== Escherichia coli K-12 membrane vesicles, sucrose gradient fraction 6 [1-197 of 1977] ==

Escherichia coli K-12 MG1655 cells grown in LB to mid-exponential phase were lysed, and their membrane vesicles were separated on a sucrose density gradient. Fractions were taken from the top, where the inner membrane bands, towards the bottom, where the denser outer membrane collects. This is the sixth fraction.

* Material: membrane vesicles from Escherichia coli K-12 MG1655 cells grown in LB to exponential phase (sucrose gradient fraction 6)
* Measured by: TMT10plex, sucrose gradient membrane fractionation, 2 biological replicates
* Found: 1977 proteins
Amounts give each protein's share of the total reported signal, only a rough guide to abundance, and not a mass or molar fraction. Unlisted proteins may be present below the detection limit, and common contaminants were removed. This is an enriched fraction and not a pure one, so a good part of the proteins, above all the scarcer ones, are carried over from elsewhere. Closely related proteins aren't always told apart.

ompA: 1.3%, usual location: cell outer membrane; atpA: 1%, usual location: cell inner membrane; ompC: 0.95%, usual location: cell outer membrane; ompF: 0.85%, usual location: cell outer membrane; ftsH: 0.85%, usual location: cell inner membrane; bamA: 0.77%, usual location: cell outer membrane; ompT: 0.62%, usual location: cell outer membrane; rpsB: 0.62%; narG: 0.6%, usual location: cell membrane; tufA: 0.59%, usual location: cytoplasm and cell inner membrane; lpp: 0.55%, usual location: cell outer membrane and secreted; secD: 0.52%, usual location: cell inner membrane; atpD: 0.51%, usual location: cell inner membrane; fdoG: 0.51%, usual location: periplasm; ndh: 0.49%, usual location: cell inner membrane; acrB: 0.48%, usual location: cell inner membrane; hflK: 0.46%, usual location: cell inner membrane; ppiD: 0.46%, usual location: cell inner membrane; manX: 0.45%, usual location: cytoplasm and cell inner membrane; rplE: 0.42%; atpF: 0.4%, usual location: cell inner membrane; fhuA: 0.4%, usual location: cell outer membrane; lptD: 0.39%, usual location: cell outer membrane; nuoC: 0.39%, usual location: cytoplasm and cell inner membrane; ompX: 0.38%, usual location: cell outer membrane; sdhA: 0.38%, usual location: cell inner membrane; tolC: 0.37%, usual location: cell outer membrane; pal: 0.36%, usual location: cell outer membrane; glpD: 0.35%, usual location: cytoplasm.
yidC: 0.34%, usual location: cell inner membrane; glyS: 0.34%, usual location: cytoplasm; acrA: 0.34%, usual location: cell inner membrane; hflC: 0.33%, usual location: cell inner membrane; ydgA: 0.33%, usual location: cell inner membrane; cydA: 0.33%, usual location: cell inner membrane; plsB: 0.32%, usual location: cell inner membrane; frdA: 0.32%, usual location: cell inner membrane; rpoB: 0.32%; mgtA: 0.32%, usual location: cell inner membrane; mrcA: 0.32%, usual location: cell inner membrane; fecA: 0.31%, usual location: cell outer membrane; msbA: 0.31%, usual location: cell inner membrane; wzzB: 0.31%, usual location: cell inner membrane; mscK: 0.3%, usual location: cell inner membrane; rpsC: 0.3%; fruA: 0.3%, usual location: cell inner membrane; rplM: 0.3%; mrcB: 0.3%, usual location: cell inner membrane; rpsA: 0.29%, usual location: cytoplasm; bamB: 0.29%, usual location: cell outer membrane; tnaA: 0.29%, usual location: cytoplasm; ptsG: 0.28%, usual location: cell inner membrane; fdnG: 0.28%, usual location: periplasm; rpoC: 0.28%; cyoA: 0.28%, usual location: cell inner membrane; secA: 0.27%, usual location: cell inner membrane and cytoplasm; clpB: 0.27%, usual location: cytoplasm; rplA: 0.27%.
dacA: 0.27%, usual location: cell inner membrane; narH: 0.27%, usual location: cell membrane; btuB: 0.26%, usual location: cell outer membrane; mdoH: 0.26%, usual location: cell inner membrane; pntA: 0.26%, usual location: cell inner membrane; wbbI: 0.26%, usual location: cytoplasm; sdaC: 0.26%, usual location: cell inner membrane; nuoG: 0.26%, usual location: cytoplasm and cell inner membrane; gcd: 0.26%, usual location: cell inner membrane; nuoI: 0.25%, usual location: cell inner membrane; rpsJ: 0.25%; rne: 0.25%, usual location: cytoplasm and cell inner membrane; mukB: 0.25%, usual location: cytoplasm and nucleoid; dacC: 0.24%, usual location: cell inner membrane; atpG: 0.24%, usual location: cell inner membrane; adhE: 0.24%; ffh: 0.24%, usual location: cytoplasm; oppF: 0.24%, usual location: cell inner membrane; slyB: 0.24%, usual location: cell outer membrane; damX: 0.23%, usual location: cell inner membrane; potA: 0.23%, usual location: cell inner membrane; sdhB: 0.23%, usual location: cell inner membrane; fusA: 0.23%, usual location: cytoplasm; dmsA: 0.23%, usual location: cell membrane; mdoB: 0.22%, usual location: cell inner membrane; gyrB: 0.22%, usual location: cytoplasm; tsx: 0.22%, usual location: cell outer membrane; bamC: 0.22%, usual location: cell outer membrane; aas: 0.21%, usual location: cell inner membrane.
yfhM: 0.21%, usual location: cell inner membrane; secY: 0.21%, usual location: cell inner membrane; kbp: 0.21%, usual location: cytoplasm; pqiB: 0.21%, usual location: cell inner membrane; tmaR: 0.21%, usual location: cytoplasm; rplV: 0.21%; btsT: 0.21%, usual location: cell inner membrane; zntA: 0.21%, usual location: cell inner membrane; dnaK: 0.21%, usual location: cytoplasm and cell inner membrane; sohB: 0.2%, usual location: cell inner membrane; yajC: 0.2%, usual location: cell inner membrane; zapG: 0.2%, usual location: cell inner membrane; nrdA: 0.2%; rplJ: 0.2%; eptC: 0.2%, usual location: cell inner membrane; malK: 0.2%, usual location: cell inner membrane; ftsI: 0.19%, usual location: cell inner membrane; rho: 0.19%; infB: 0.19%, usual location: cytoplasm; rpsD: 0.19%; rapA: 0.19%; mrdA: 0.19%, usual location: cell inner membrane; cyoB: 0.19%, usual location: cell inner membrane; lpoA: 0.19%, usual location: cell outer membrane; lon: 0.19%, usual location: cytoplasm; bamD: 0.19%, usual location: cell outer membrane; fadL: 0.19%, usual location: cell outer membrane; htpG: 0.18%, usual location: cytoplasm and cell inner membrane; treB: 0.18%, usual location: cell inner membrane.
tolA: 0.18%, usual location: cell inner membrane; rpmC: 0.18%; lepA: 0.18%, usual location: cell inner membrane; pyrD: 0.18%, usual location: cell membrane; tig: 0.18%, usual location: cytoplasm; oppD: 0.18%, usual location: cell inner membrane; mglA: 0.18%, usual location: cell inner membrane; rpmB: 0.18%; metQ: 0.18%, usual location: cell membrane; rplO: 0.17%; glpT: 0.17%, usual location: cell inner membrane; manZ: 0.17%, usual location: cell inner membrane; sppA: 0.17%, usual location: cell inner membrane; lldD: 0.17%, usual location: cell inner membrane; tamB: 0.17%, usual location: cell inner membrane; wzzE: 0.17%, usual location: cell inner membrane; yfgM: 0.17%, usual location: cell inner membrane; arcB: 0.17%, usual location: cell inner membrane; rcsD: 0.17%, usual location: cell inner membrane; rplD: 0.17%; gatZ: 0.17%; pntB: 0.16%, usual location: cell inner membrane; lptE: 0.16%, usual location: cell outer membrane; lamB: 0.16%, usual location: cell outer membrane; letB: 0.16%, usual location: cell inner membrane; nuoF: 0.16%; dolP: 0.16%, usual location: cell outer membrane; mltG: 0.16%, usual location: cell inner membrane; alaS: 0.16%, usual location: cytoplasm.
rpoD: 0.16%, usual location: cytoplasm; ftsY: 0.16%, usual location: cell inner membrane and cytoplasm; pitA: 0.16%, usual location: cell inner membrane; emrA: 0.16%, usual location: cell inner membrane; ydcL: 0.15%, usual location: cell membrane; rplT: 0.15%; ftsZ: 0.15%, usual location: cytoplasm; yadG: 0.15%; copA: 0.15%, usual location: cell inner membrane and cytoplasm; yqjD: 0.15%, usual location: cell inner membrane; purA: 0.15%, usual location: cytoplasm; pyrG: 0.15%, usual location: cytoplasm; acnB: 0.15%; fruB: 0.15%, usual location: cytoplasm; ettA: 0.15%, usual location: cytoplasm; clpA: 0.15%; pdeK: 0.15%, usual location: cell membrane; pflB: 0.15%, usual location: cytoplasm; yhjG: 0.15%, usual location: cell inner membrane; dld: 0.15%, usual location: cell inner membrane; fdoH: 0.15%, usual location: cell membrane; mreC: 0.15%, usual location: cell inner membrane; purB: 0.15%; accC: 0.15%; ptsI: 0.15%, usual location: cytoplasm; wbbK: 0.15%, usual location: cell inner membrane; pqqU: 0.15%, usual location: cell outer membrane; lepB: 0.15%, usual location: cell inner membrane; nagE: 0.15%, usual location: cell inner membrane.
rpsT: 0.14%; mscM: 0.14%, usual location: cell inner membrane; gadC: 0.14%, usual location: cell inner membrane; mtlA: 0.14%, usual location: cell inner membrane; cydD: 0.14%, usual location: cell inner membrane; mreB: 0.14%, usual location: cytoplasm; der: 0.14%; dcrB: 0.14%, usual location: cell membrane; rbsA: 0.14%, usual location: cell inner membrane; osmE: 0.14%, usual location: cell inner membrane; mdtE: 0.14%, usual location: cell inner membrane; TYPA: 0.14%; lolB: 0.14%, usual location: cell outer membrane; pstB: 0.14%, usual location: cell inner membrane; rhlB: 0.13%, usual location: cytoplasm; rodZ: 0.13%, usual location: cell inner membrane; sdaB: 0.13%; rpsG: 0.13%; ybhC: 0.13%, usual location: cell outer membrane; lptG: 0.13%, usual location: cell inner membrane; ftsN: 0.13%, usual location: cell inner membrane; yhiI: 0.13%; nuoB: 0.13%, usual location: cell inner membrane.

OmpA tops the list, and the porins OmpC and OmpF, BamA, the protease OmpT and the lipoprotein Lpp rank high, showing outer membrane vesicles entering this fraction. Inner membrane proteins such as ATP synthase, FtsH and SecD are still well represented.